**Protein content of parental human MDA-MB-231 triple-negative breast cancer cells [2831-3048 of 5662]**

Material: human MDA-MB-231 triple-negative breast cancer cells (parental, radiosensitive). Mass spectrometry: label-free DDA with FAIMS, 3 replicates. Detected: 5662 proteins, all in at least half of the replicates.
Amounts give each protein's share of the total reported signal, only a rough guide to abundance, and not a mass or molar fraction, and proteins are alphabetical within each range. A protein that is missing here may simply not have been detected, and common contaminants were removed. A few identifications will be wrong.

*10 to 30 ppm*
ABRAXAS2
ACTR1B
ADAM17
ADAM9
AIDA
ALKBH5
ANAPC5
ANKRD1
AP1S2
APIP
ARMT1
ASDURF
ATE1
B2M
BAD
BOLA2
BRAT1
C1orf198
C2orf49
CAMSAP2
CASC3
CASP4
CASP7
CBL
CCDC9B
CCZ1B
CD81
CENPF
CHMP1B
CHMP7
CLCC1
CMAS
CNOT10
CNPY3
COL7A1
COPS8
CRACR2A
CRLF3
CSNK1A1
CTDP1
CTH
DBT
DHPS
DNAJC1
DNAJC21
DR1
DUSP3
EDIL3
ELP4
EMC8
ERCC3
ERGIC1
ERI1
ERLEC1
EXOC2
EXOC4
FADD
FAHD2A
FAM210A
FAM32A
FAR1
FASTKD5
FBXO22
FIP1L1
FMR1
FRYL
GADD45GIP1
GBA1
GNAI3
GNL2
GOLM1
GOSR1
GSK3A
GSPT2
GUK1
H2BC11
HDHD5
HMGA2
IDH2
IFITM3
INTS4
IPO8
ISG15
ITPK1
ITSN1
JUNB
KCNAB2
KCTD5
KCTD9
KDELR1
KHDC4
LCLAT1
LRRC40
LRRFIP2
LSG1
MAFF
MAFG
MAP3K20
MCRIP1
METTL14
MFAP1
MICAL2
MICOS13
MKLN1
MMTAG2
MPI
MRPL10
MRPL22
MRPL4
MRPL40
MRPL42
MRPL47
MT1X
MTX2
MYL6
NAA30
NADK2
NANP
NDUFA12
NDUFS2
NECAP1
NFXL1
NKIRAS1
NMRAL1
NR2C2AP
NUDT1
ORC5
OSTF1
OTUD4
PBDC1
PCLAF
PCM1
PDP1
PDXP
PEG10
PFKFB3
PHF6
PIGK
PIK3C3
PLBD2
POLE
POLR1F
POLR2K
PPP1R11
PPP6R1
PREB
PRPSAP1
PRXL2A
PTGR2
RAB12
RAB5B
RABL3
RABL6
RAF1
RAP1A
RBM15
RBPJ
RECQL
RER1
RNGTT
ROCK1
SACS
SCAMP2
SCAMP4
SCPEP1
SCYL2
SCYL3
SDF2L1
SFN
SLBP
SLC12A2
SLC20A1
SLC39A7
SLU7
SLX9
SMAP
SMAP2
SMYD3
SNAP23
SP100
SRA1
SRGAP2
SRXN1
SSU72
STK39
STRIP1
STX17
STX7
STXBP3
SVIL
TAPBP
THG1L
THOC6
TIMM17A
TIMM21
TMEM11
TMEM167A
TMEM230
TOR4A
TPRKB
TRMT1L
UBA52
UBE2Q1
UBFD1
UBR2
UFM1
UFSP2
UPF2
VAMP3
VPS36
VPS53
VTI1B
WDR6
XRCC4
YIF1B
YKT6
YLPM1
ZGPAT